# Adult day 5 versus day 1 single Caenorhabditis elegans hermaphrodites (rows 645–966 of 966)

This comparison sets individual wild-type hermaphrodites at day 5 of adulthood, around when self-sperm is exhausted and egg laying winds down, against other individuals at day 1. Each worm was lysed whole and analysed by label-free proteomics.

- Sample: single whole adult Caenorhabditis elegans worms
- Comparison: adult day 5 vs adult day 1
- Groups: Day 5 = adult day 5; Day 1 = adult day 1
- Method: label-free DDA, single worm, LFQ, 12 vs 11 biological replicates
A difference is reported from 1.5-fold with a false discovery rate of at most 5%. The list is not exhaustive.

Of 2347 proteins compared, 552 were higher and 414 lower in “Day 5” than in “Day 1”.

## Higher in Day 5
Gene,Description,Fold change,Replicates agreeing
F10G2.1,UPF0376 protein F10G2.1,2-fold,11/12
rad-8,"Reticulon-4-interacting protein 1, mitochondrial",2-fold,12/12
ugt-12,Glucuronosyltransferase,2-fold,12/12
CELE_ZK899.2,Acyltransferase 3 domain-containing protein,2-fold,12/12
CELE_T03D8.6,Gamma-glutamyltransferase,2-fold,12/12
CELE_F42A10.6,MD-2-related lipid-recognition domain-containing protein,2-fold,6/6
mce-1,Mitochondrial methylmalonyl-CoA epimerase,2-fold,12/12
gst-36,Probable glutathione S-transferase gst-36,2-fold,12/12
dpf-2,Dipeptidyl peptidase family member 2,2-fold,12/12
cpin-1,Amidohydro-rel domain-containing protein,2-fold,12/12
ugt-62,UDP-glucuronosyltransferase,2-fold,12/12
F58H1.3,Enolase-phosphatase E1,2-fold,12/12
mif-1,MIF (Macrophage migration Inhibitory Factor) related,2-fold,8/8
pgp-6,p-GlycoProtein related,2-fold,12/12
pcca-1,"Propionyl-CoA carboxylase alpha chain, mitochondrial",2-fold,12/12
CELE_F56A11.5,MOSC domain-containing protein,2-fold,12/12
CELE_F35F10.5,DUF19 domain-containing protein,2-fold,12/12
CELE_K08C7.6,GLPGLI family protein,2-fold,11/11
dhs-14,"DeHydrogenases, Short chain",2-fold,12/12
C35D10.1,ER membrane protein complex subunit 7 homolog,2-fold,12/12
gst-42,Probable maleylacetoacetate isomerase,2-fold,12/12
osm-11,Notch ligand osm-11,2-fold,12/12
CELE_ZK1098.11,N-acetyltransferase domain-containing protein 1,2-fold,12/12
him-4,EGF-like domain-containing protein,1.9-fold,12/12
rho-1,Ras-like GTP-binding protein rhoA,1.9-fold,12/12
catp-3,Cation_ATPase_N domain-containing protein,1.9-fold,12/12
CELE_W08F4.3,Sigma 1-type opioid receptor,1.9-fold,12/12
anc-1,Nuclear anchorage protein 1,1.9-fold,12/12
CELE_M106.3,15-oxoprostaglandin 13-reductase,1.9-fold,12/12
hxk-3,Phosphotransferase,1.9-fold,12/12
C35B1.5,Thioredoxin domain-containing protein,1.9-fold,12/12
oatr-1,"Probable ornithine aminotransferase, mitochondrial",1.9-fold,12/12
dhs-22,"DeHydrogenases, Short chain",1.9-fold,11/12
acdh-9,Acyl CoA DeHydrogenase,1.9-fold,12/12
gta-1,"Probable 4-aminobutyrate aminotransferase, mitochondrial",1.9-fold,12/12
gsnl-1,Gelsolin-like protein 1,1.9-fold,12/12
dhs-9,"DeHydrogenases, Short chain",1.9-fold,12/12
Y51H4A.7,Probable urocanate hydratase,1.9-fold,12/12
C01G6.3,Lipoprotein,1.9-fold,11/12
pgp-1,Multidrug resistance protein pgp-1,1.9-fold,12/12
C25H3.7,GST_C_6 domain-containing protein,1.9-fold,12/12
cpg-2,Chondroitin proteoglycan-2,1.9-fold,11/11
CELE_F39B2.3,PKS_ER domain-containing protein,1.9-fold,12/12
CELE_D1022.4,DLH domain-containing protein,1.9-fold,11/11
B0395.3,Carn_acyltransf domain-containing protein,1.9-fold,12/12
ept-1,EthanolaminePhosphoTransferase 1 homolog,1.9-fold,12/12
C05C8.1,"ATP synthase subunit s, mitochondrial",1.9-fold,12/12
C27A7.5,Asparaginase,1.9-fold,12/12
tbca-1,Tubulin-specific chaperone A,1.9-fold,12/12
CELE_H40L08.1,UBX domain-containing protein,1.8-fold,12/12
CELE_F42G10.1,Peptidase_M13 domain-containing protein,1.8-fold,12/12
algn-2,"Alpha-1,3/1,6-mannosyltransferase ALG2",1.8-fold,12/12
gpdh-2,Probable glycerol-3-phosphate dehydrogenase 2,1.8-fold,12/12
CELE_T24H7.2,Hypoxia up-regulated protein 1,1.8-fold,12/12
dhs-12,"DeHydrogenases, Short chain",1.8-fold,12/12
C07A12.7,GAT domain-containing protein,1.8-fold,12/12
CELE_Y43F8B.1,Prion-like-(Q/N-rich)-domain-bearing protein,1.8-fold,12/12
did-2,"Doa4-Independent Degradation, homologous to yeast Did2",1.8-fold,12/12
ndx-4,Bis(5'-nucleosyl)-tetraphosphatase [asymmetrical],1.8-fold,12/12
CELE_ZK185.3,Glycine N-acyltransferase-like protein,1.8-fold,12/12
mdh-1,"Malate dehydrogenase, cytoplasmic",1.8-fold,12/12
C34H4.1,Amine oxidase,1.8-fold,11/11
mlc-7,Myosin Light Chain,1.8-fold,12/12
ttr-48,TransThyretin-Related family domain,1.8-fold,12/12
ckc-1,Choline Kinase C,1.8-fold,12/12
CELE_ZK1058.9,Uncharacterized protein,1.8-fold,12/12
ppm-2,Probable protein phosphatase 2C T23F11.1,1.8-fold,12/12
del-6,DEgenerin Like,1.8-fold,11/11
lea-1,Plant Late Embryo Abundant (LEA) related,1.8-fold,12/12
cyc-1,Cytochrome c domain-containing protein,1.8-fold,10/11
cas-1,Adenylyl cyclase-associated protein,1.8-fold,12/12
CELE_F52B5.2,Protein kinase domain-containing protein,1.8-fold,12/12
nubp-1,Cytosolic Fe-S cluster assembly factor NUBP1 homolog,1.8-fold,12/12
rme-1,Receptor Mediated Endocytosis,1.8-fold,12/12
sly-1,SLY1 homolog,1.8-fold,12/12
cgp-1,GTP-binding protein cgp-1,1.8-fold,12/12
CELE_R102.2,DUF4440 domain-containing protein,1.8-fold,12/12
aman-1,Alpha-mannosidase,1.8-fold,12/12
pqn-22,ZM domain-containing protein,1.8-fold,12/12
CELE_F52E1.14,ZP domain-containing protein,1.8-fold,11/12
sod-1,Superoxide dismutase [Cu-Zn],1.8-fold,12/12
unc-87,Protein unc-87,1.8-fold,12/12
cap-1,F-actin-capping protein subunit alpha,1.8-fold,12/12
dpf-5,Acylaminoacyl-peptidase,1.8-fold,12/12
F37A4.1,Uncharacterized protein F37A4.1,1.8-fold,8/8
CELE_ZK1307.8,Glucosidase 2 subunit beta,1.8-fold,12/12
mua-6,Intermediate filament protein ifa-2,1.8-fold,12/12
cysl-3,Cysteine synthase 3,1.8-fold,12/12
aagr-3,DUF5110 domain-containing protein,1.8-fold,12/12
haao-1,"3-hydroxyanthranilate 3,4-dioxygenase",1.8-fold,12/12
CELE_M04F3.4,EF-hand domain-containing protein,1.8-fold,11/11
catp-8,Probable manganese-transporting ATPase catp-8,1.8-fold,12/12
asp-13,Peptidase A1 domain-containing protein,1.8-fold,12/12
CELE_F48E8.3,FAD_binding_2 domain-containing protein,1.8-fold,12/12
dhfr-1,Putative dihydrofolate reductase,1.7-fold,12/12
ath-1,Abhydrolase_2 domain-containing protein,1.7-fold,10/10
CELE_M02H5.8,30S ribosomal protein S15,1.7-fold,12/12
mmcm-1,"Probable methylmalonyl-CoA mutase, mitochondrial",1.7-fold,12/12
F46H5.3,Probable arginine kinase F46H5.3,1.7-fold,12/12
fkb-1,Peptidylprolyl isomerase,1.7-fold,12/12
pfkb-1.1,6-phosphofructo-2-kinase,1.7-fold,12/12
prdx-6,1-Cys peroxiredoxin,1.7-fold,12/12
gst-1,Glutathione S-transferase P,1.7-fold,12/12
pccb-1,Propionyl Coenzyme A Carboxylase Beta subunit,1.7-fold,12/12
let-721,"Electron transfer flavoprotein-ubiquinone oxidoreductase, mitochondrial",1.7-fold,12/12
CELE_K09G1.1,MARVEL domain-containing protein,1.7-fold,11/12
pgam-5,"Serine/threonine-protein phosphatase Pgam5, mitochondrial",1.7-fold,12/12
CELE_Y50D7A.10,ADF-H domain-containing protein,1.7-fold,11/11
faah-4,Monoglyceride lipase faah-4,1.7-fold,12/12
CELE_F13H8.3,IU_nuc_hydro domain-containing protein,1.7-fold,12/12
cytb-5.1,Cytochrome b5 heme-binding domain-containing protein,1.7-fold,12/12
CELE_ZK1320.9,Acetyl-CoA deacylase,1.7-fold,12/12
let-70,Ubiquitin-conjugating enzyme E2 2,1.7-fold,12/12
arx-7,Actin-related protein 2/3 complex subunit 5,1.7-fold,12/12
CELE_T04G9.4,4-phosphopantetheinyl transferase,1.7-fold,12/12
lec-2,Galectin,1.7-fold,12/12
lsm-3,U6 snRNA-associated Sm-like protein LSm3,1.7-fold,12/12
gpd-2,Glyceraldehyde-3-phosphate dehydrogenase 2,1.7-fold,12/12
selt-1.1,Thioredoxin reductase-like selenoprotein T homolog selt-1.1,1.7-fold,12/12
dct-16,"DAF-16/FOXO Controlled, germline Tumor affecting",1.7-fold,12/12
vwa-8,VWFA domain-containing protein,1.7-fold,12/12
rhi-1,Probable rho GDP-dissociation inhibitor,1.7-fold,12/12
fbp-1,Fructose-bisphosphatase,1.7-fold,12/12
slc-25a10,Mitochondrial dicarboxylate carrier,1.7-fold,12/12
pdhk-2,"Probable [pyruvate dehydrogenase (acetyl-transferring)] kinase, mitochondrial",1.7-fold,7/7
eif-2bbeta,Eukaryotic Initiation Factor,1.7-fold,11/11
ubxn-6,UBX domain-containing protein 6,1.7-fold,12/12
pat-12,Protein pat-12,1.7-fold,12/12
ugt-22,UDP-glucuronosyltransferase,1.7-fold,12/12
Y92H12BR.3,Uncharacterized protein Y92H12BR.3,1.7-fold,12/12
C08F8.9,Uncharacterized protein,1.7-fold,8/8
ppm-1.A,Protein phosphatase ppm-1.A,1.7-fold,12/12
pqn-52,Prion-like-(Q/N-rich)-domain-bearing protein,1.7-fold,12/12
tbcb-1,Tubulin-specific chaperone B,1.7-fold,12/12
CELE_R148.3,DUF2846 domain-containing protein,1.7-fold,12/12
cyn-13,Peptidyl-prolyl cis-trans isomerase E,1.6-fold,12/12
nspg-14,Nematode Specific Peptide family,1.6-fold,12/12
lsm-7,Sm domain-containing protein,1.6-fold,12/12
CELE_F22B8.7,MOSC domain-containing protein,1.6-fold,12/12
dcap-1,mRNA-decapping enzyme 1,1.6-fold,12/12
enol-1,Enolase,1.6-fold,12/12
tbb-2,Tubulin beta-2 chain,1.6-fold,12/12
pyk-1,Pyruvate kinase,1.6-fold,12/12
CELE_T04A8.7,"1,4-alpha-glucan branching enzyme",1.6-fold,12/12
vem-1,Protein vem-1,1.6-fold,9/10
CELE_H03A11.2,NLPC_P60 domain-containing protein,1.6-fold,12/12
CELE_W04B5.3,Galectin domain-containing protein,1.6-fold,12/12
C53H9.2,CP-type G domain-containing protein,1.6-fold,12/12
Y43F8C.13,Nucleoside hydrolase,1.6-fold,12/12
T19H12.2,Acidic leucine-rich nuclear phosphoprotein 32-related protein 2,1.6-fold,11/12
arf-3,ADP-Ribosylation Factor homolog,1.6-fold,12/12
cdr-6,CaDmium Responsive,1.6-fold,12/12
ampd-1,AMP deaminase,1.6-fold,12/12
CELE_Y25C1A.13,"Delta(3,5)-Delta(2,4)-dienoyl-CoA isomerase, mitochondrial",1.6-fold,12/12
hmt-1,Heavy metal tolerance factor 1,1.6-fold,12/12
F59B2.3,N-acetylglucosamine-6-phosphate deacetylase,1.6-fold,12/12
pfas-1,Probable phosphoribosylformylglycinamidine synthase,1.6-fold,12/12
fce-1,CAAX prenyl protease 1 homolog,1.6-fold,12/12
CELE_T13F3.6,DUF19 domain-containing protein,1.6-fold,12/12
CELE_F28H7.3,Lipase_3 domain-containing protein,1.6-fold,10/12
pqn-83,CX domain-containing protein,1.6-fold,12/12
gst-13,Glutathione S-Transferase,1.6-fold,11/12
kin-1,cAMP-dependent protein kinase catalytic subunit,1.6-fold,12/12
dlg-1,Disks large homolog 1,1.6-fold,11/12
CELE_W02H5.8,Bifunctional ATP-dependent dihydroxyacetone kinase/FAD-AMP lyase (cyclizing),1.6-fold,9/9
cpn-1,CPN-1,1.6-fold,12/12
T13F2.2,Putative RNA polymerase II transcriptional coactivator,1.6-fold,12/12
pygl-1,"Alpha-1,4 glucan phosphorylase",1.6-fold,12/12
CELE_Y47G6A.22,"DeHydrogenases, Short chain",1.6-fold,12/12
pfkb-1.2,"6-phosphofructo-2-kinase/fructose-2,6-bisphosphatase",1.6-fold,12/12
CELE_F42F12.4,"1,2-dihydroxy-3-keto-5-methylthiopentene dioxygenase",1.6-fold,11/11
pyc-1,Pyruvate carboxylase 1,1.6-fold,12/12
erp-44.2,Endoplasmic reticulum resident protein 44.2,1.6-fold,12/12
CELE_F49E2.2,SH3 domain-containing protein,1.6-fold,12/12
CELE_Y66D12A.9,Proteasome activator complex subunit 3,1.6-fold,12/12
slc-25a18.1,SLC (SoLute Carrier) homolog,1.6-fold,12/12
bas-1,Biogenic Amine Synthesis related,1.6-fold,12/12
aldo-1,Fructose-bisphosphate aldolase 1,1.6-fold,12/12
ebp-1,Microtubule End Binding Protein,1.6-fold,12/12
anp-1,Aminopeptidase,1.5-fold,12/12
acl-1,Putative 1-acyl-sn-glycerol-3-phosphate acyltransferase acl-1,1.5-fold,12/12
CELE_T08G11.1,Vacuolar protein sorting-associated protein 13,1.5-fold,12/12
crn-2,Cell death-related nuclease 2,1.5-fold,11/12
pfn-3,Profilin-3,1.5-fold,12/12
spl-1,Sphingosine-1-phosphate lyase,1.5-fold,12/12
glrx-10,Glutaredoxin domain-containing protein,1.5-fold,12/12
pat-10,Paralysed Arrest at Two-fold,1.5-fold,12/12
E02H1.6,Adenylate kinase isoenzyme 6 homolog,1.5-fold,10/10
pyp-1,Inorganic pyrophosphatase 1,1.5-fold,12/12
men-1,Malic enzyme,1.5-fold,12/12
acaa-2,ACetyl-CoA Acyltransferase 2 homolog,1.5-fold,12/12
tost-1,Protein tost-1,1.5-fold,12/12
CELE_Y39G8B.1,Aldo_ket_red domain-containing protein,1.5-fold,12/12
ketn-1,Kettin homolog,1.5-fold,12/12
emb-4,AAA_12 domain-containing protein,1.5-fold,10/12
cox-6A,"Cytochrome c oxidase subunit 6A, mitochondrial",1.5-fold,12/12
mec-12,Tubulin alpha-3 chain,1.5-fold,12/12
C46G7.2,Uncharacterized protein,1.5-fold,12/12
rpia-1,Probable-ribose 5-phosphate isomerase,1.5-fold,12/12
fasn-1,3-oxoacyl-[acyl-carrier-protein] reductase,1.5-fold,12/12
ufd-1,Ubiquitin fusion degradation protein 1 homolog,1.5-fold,12/12
pgp-2,p-GlycoProtein related,1.5-fold,12/12
alh-6,Multifunctional fusion protein,1.5-fold,12/12
C14C10.5,Proteasome activator complex subunit 4,1.5-fold,12/12
otub-1,Ubiquitin thioesterase otubain-like,1.5-fold,12/12
CELE_F08F8.7,Ribulose-phosphate 3-epimerase,1.5-fold,12/12
saps-1,Serine/threonine-protein phosphatase 6 regulatory subunit,1.5-fold,12/12
tps-1,"Alpha,alpha-trehalose-phosphate synthase [UDP-forming] 1",1.5-fold,12/12
CELE_K07C5.2,Aldo_ket_red domain-containing protein,1.5-fold,12/12
gck-3,Germinal center kinase 3,1.5-fold,12/12
hprt-1,Hypoxanthine phosphoribosyltransferase,1.5-fold,12/12
CELE_F53F1.3,Aldo_ket_red domain-containing protein,1.5-fold,12/12
anat-1,AANAT (Arylalkylamine N-AcetylTransferase) homolog,1.5-fold,12/12
CELE_Y39B6A.1,Histidine-rich glycoprotein-like,1.5-fold,10/12
gpdh-3,"Probable glycerol-3-phosphate dehydrogenase, mitochondrial",1.5-fold,12/12
CELE_E01A2.1,GCS light chain,1.5-fold,12/12
mig-6,Papilin,1.5-fold,12/12
kin-2,cAMP-dependent protein kinase regulatory subunit,1.5-fold,12/12
CELE_Y82E9BR.14,GLTP domain-containing protein,1.5-fold,12/12
CELE_W04G3.5,Pribosyltran_N domain-containing protein,1.5-fold,12/12

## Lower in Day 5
Gene,Name,Fold change,Replicates agreeing
srpa-68,Signal recognition particle subunit SRP68,1.7-fold,12/12
cct-1,T-complex protein 1 subunit alpha,1.7-fold,12/12
gld-1,Female germline-specific tumor suppressor gld-1,1.7-fold,11/12
cuc-1,Copper chaperone,1.7-fold,12/12
aco-1,Cytoplasmic aconitate hydratase,1.7-fold,12/12
dct-18,"DAF-16/FOXO Controlled, germline Tumor affecting",1.7-fold,12/12
gsp-2,Serine/threonine-protein phosphatase PP1-beta,1.7-fold,12/12
abcf-3,"ABC transporter, class F",1.7-fold,12/12
smo-1,Small ubiquitin-related modifier,1.7-fold,12/12
ZK512.7,Uncharacterized protein ZK512.7,1.7-fold,12/12
sup-26,SUPpressor,1.7-fold,3/3
cdc-5l,Cell Division Cycle related,1.7-fold,11/11
nsun-1,26S rRNA (cytosine-C(5))-methyltransferase nsun-1,1.7-fold,12/12
C39D10.8,DUF4440 domain-containing protein,1.7-fold,7/7
F07F6.4,Uncharacterized protein F07F6.4,1.7-fold,12/12
ppw-2,Piwi-like protein,1.7-fold,11/12
sti-1,Stress-induced-phosphoprotein 1,1.7-fold,12/12
eif-3.H,Eukaryotic translation initiation factor 3 subunit H,1.7-fold,12/12
acbp-1,Acyl-CoA-binding protein homolog 1,1.7-fold,12/12
CELE_T14G8.3,Hypoxia up-regulated protein 1,1.7-fold,11/12
rars-1,"Probable arginine--tRNA ligase, cytoplasmic",1.7-fold,12/12
ccar-1,SAP domain-containing protein,1.6-fold,12/12
Y54F10AM.8,Putative phospholipase B-like 3,1.6-fold,12/12
sucg-1,"Succinate--CoA ligase [GDP-forming] subunit beta, mitochondrial",1.6-fold,12/12
stc-1,Heat shock 70 kDa protein 13,1.6-fold,11/11
icd-2,Nascent polypeptide-associated complex subunit alpha,1.6-fold,12/12
W03F9.1,Zinc finger protein ZPR1 homolog,1.6-fold,12/12
CELE_K06G5.1,VWFA domain-containing protein,1.6-fold,12/12
npp-6,Nuclear Pore complex Protein,1.6-fold,12/12
tfg-1,Protein tfg-1,1.6-fold,12/12
ivd-1,Butyryl-CoA dehydrogenase,1.6-fold,12/12
ttc-4,Wheel domain-containing protein,1.6-fold,6/6
dpyd-1,Dihydropyrimidine dehydrogenase [NADP(+)],1.6-fold,12/12
myo-2,Myosin-2,1.6-fold,12/12
cif-1,COP9/Signalosome and eIF3 complex-shared subunit 1,1.6-fold,12/12
CELE_F56A8.3,Disease resistance R13L4/SHOC-2-like LRR domain-containing protein,1.6-fold,12/12
gst-26,Glutathione S-Transferase,1.6-fold,12/12
CELE_T02H6.1,WD_REPEATS_REGION domain-containing protein,1.6-fold,12/12
dylt-1,DYnein Light chain (Tctex type),1.6-fold,11/11
C14F11.4,AIP3 domain-containing protein,1.6-fold,12/12
mcm-4,DNA replication licensing factor mcm-4,1.6-fold,10/12
atad-3,ATPase family AAA domain-containing protein 3,1.6-fold,12/12
gyf-1,GYF domain-containing protein gyf-1,1.6-fold,12/12
CELE_F13H8.2,WD_REPEATS_REGION domain-containing protein,1.6-fold,8/8
CELE_Y55F3AR.2,Thioredoxin domain-containing protein,1.6-fold,12/12
bpnt-1,"3(2), 5-BisPhosphate NucleoTidase 1 homolog",1.6-fold,12/12
swsn-1,SANT domain-containing protein,1.6-fold,12/12
cpz-2,Cathepsin X,1.6-fold,12/12
cdc-48.2,Transitional endoplasmic reticulum ATPase homolog 2,1.6-fold,12/12
nmt-1,Probable glycylpeptide N-tetradecanoyltransferase,1.6-fold,12/12
trap-1,Signal sequence receptor subunit alpha,1.6-fold,12/12
ima-2,Importin subunit alpha-2,1.6-fold,12/12
fbxa-72,FTH domain-containing protein,1.6-fold,11/11
sftb-2,PSP domain-containing protein,1.6-fold,10/10
rrsr-1,Ribosome biogenesis regulatory protein homolog,1.6-fold,12/12
trap-3,Signal sequence receptor subunit gamma,1.6-fold,7/7
copg-1,Probable coatomer subunit gamma,1.6-fold,12/12
pinn-1,Peptidyl-prolyl cis-trans isomerase,1.6-fold,12/12
ech-1.2,Enoyl-CoA Hydratase,1.6-fold,12/12
rab-8,RAB family,1.6-fold,10/10
copz-1,Probable coatomer subunit zeta,1.6-fold,3/3
C34E7.4,GM2 Activator Protein family member,1.6-fold,12/12
C18A3.3,Probable rRNA-processing protein EBP2 homolog,1.6-fold,12/12
mup-2,Troponin T,1.6-fold,12/12
adk-1,Adenosine kinase,1.6-fold,12/12
nol-14,NucleOLar protein,1.6-fold,10/11
rla-2,60S acidic ribosomal protein P2,1.6-fold,12/12
pbs-1,Proteasome subunit beta,1.6-fold,12/12
vgln-1,ViGiLN homolog,1.6-fold,12/12
let-630,Small ribosomal subunit protein mS39,1.6-fold,12/12
F56F10.1,Putative serine protease F56F10.1,1.6-fold,12/12
C28H8.3,Uncharacterized helicase C28H8.3,1.5-fold,12/12
rpb-8,"Probable DNA-directed RNA polymerases I, II, and III subunit RPABC3",1.5-fold,12/12
CELE_F55F8.2,RNA helicase,1.5-fold,12/12
lbp-6,Fatty acid-binding protein homolog 6,1.5-fold,12/12
toe-1,HEAT repeat-containing protein 1 homolog,1.5-fold,12/12
CELE_W01B11.6,Thioredoxin domain-containing protein,1.5-fold,8/8
sec-31,WD_REPEATS_REGION domain-containing protein,1.5-fold,12/12
idh-1,Isocitrate dehydrogenase,1.5-fold,12/12
CELE_F38A1.8,SRP54 domain-containing protein,1.5-fold,12/12
CELE_Y71F9AL.9,CUE domain-containing protein,1.5-fold,12/12
cey-1,CSD domain-containing protein,1.5-fold,12/12
dnj-12,DNaJ domain (Prokaryotic heat shock protein),1.5-fold,12/12
tin-10,Mitochondrial import inner membrane translocase subunit Tim10,1.5-fold,12/12
CELE_ZK430.7,DDB1- and CUL4-associated factor 13,1.5-fold,9/9
rpac-40,RPOLD domain-containing protein,1.5-fold,12/12
snr-2,Probable small nuclear ribonucleoprotein-associated protein B,1.5-fold,12/12
ruvb-1,RuvB-like 1,1.5-fold,12/12
F25B5.6,Putative folylpolyglutamate synthase,1.5-fold,11/12
CELE_Y37E11B.5,tRNA-dihydrouridine(47) synthase,1.5-fold,7/7
phf-5,PHD finger-like domain-containing protein 5A,1.5-fold,3/3
ndua-5,Probable NADH dehydrogenase [ubiquinone] 1 alpha subcomplex subunit 5,1.5-fold,12/12
lys-2,Lysozyme-like protein 2,1.5-fold,11/12
B0228.7,S-methyl-5'-thioadenosine phosphorylase,1.5-fold,12/12
rpl-39,Large ribosomal subunit protein eL39,1.5-fold,10/12
gale-1,UDP-glucose 4-epimerase,1.5-fold,12/12
myo-1,Myosin-1,1.5-fold,12/12
cts-1,"Probable citrate synthase, mitochondrial",1.5-fold,12/12
F49C12.11,Translation machinery-associated protein 7 homolog,1.5-fold,12/12
wago-1,Argonaute protein wago-1,1.5-fold,12/12
acs-14,Fatty Acid CoA Synthetase family,1.5-fold,12/12
atp-1,"ATP synthase subunit alpha, mitochondrial",1.5-fold,12/12